== VGLL3 – Transcription cofactor vestigial-like protein 3, Homo sapiens ==

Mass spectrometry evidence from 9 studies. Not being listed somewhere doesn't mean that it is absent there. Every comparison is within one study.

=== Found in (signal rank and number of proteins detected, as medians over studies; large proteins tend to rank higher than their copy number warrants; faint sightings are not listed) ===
  placental villi (Homo sapiens with Zika virus): rank 1800 of 3200 (1 study)
  Huh7 cells: rank 4800 of 7400 (1 study)

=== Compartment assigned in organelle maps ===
  nucleus: NCI-H1568 cells
  cytosol (UniProt gives nucleus): NCI-H727 cells

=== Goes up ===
  shRPL3 with RPL3L expression vs parental RPL3-expressing cells, both with doxycycline for 8 days [human AC16 cardiomyocyte cell line cells]: 1.6x (n=3)
  ancestral SARS-CoV-2 (7 days) vs UV-inactivated ancestral virus [human Calu-3 lung adenocarcinoma cells]: 1.5x (n=3)
  ancestral SARS-CoV-2 (7 days) vs not infected [human Calu-3 lung adenocarcinoma cells]: 1.6x (n=3)
  alpha variant SARS-CoV-2 (7 days) vs not infected [human Calu-3 lung adenocarcinoma cells]: 1.7x (n=3)
  MG132 (from 2 h after infection) vs no MG132, in vaccinia virus infection at 12 h [human HFFF-TERT fibroblasts]: 1.7x (n=3)
  DMAG-17 (3 days) vs untreated [proliferative early-passage human IMR90 lung fibroblasts]: 1.8x (n=3)

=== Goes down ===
  replicative senescence vs proliferative, both treated with 8 uM Bortezomib for 4 h [human IMR90 lung fibroblasts]: 1.5x (n=4)
  iPSC 201B7 vs parental dermal fibroblasts [human induced pluripotent stem cells 201B7 vs human dermal fibroblasts HDF1388 in culture]: quantified only in Fibroblasts (n=3)
  IFN-γ (48 h) vs no IFN-γ, both with negative control siRNA [human NCI-H1944 lung adenocarcinoma cells]: 2.4x (n=3)

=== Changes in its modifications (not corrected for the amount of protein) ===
  K44 acetylation (A8MV65): MS-275 (3 µM, 24 h) vs untreated [human HAP1 cells]: 2.7x higher (n=3)
  K44 acetylation (A8MV65): HDAC2 knockout with catalytically inactive HDAC2 vs wild type [human HAP1 cells]: 2.5x higher (n=3)
  K44 acetylation (A8MV65): HDAC3 knockout with catalytically inactive HDAC3 vs wild type [human HAP1 cells]: 1.5x higher (n=3)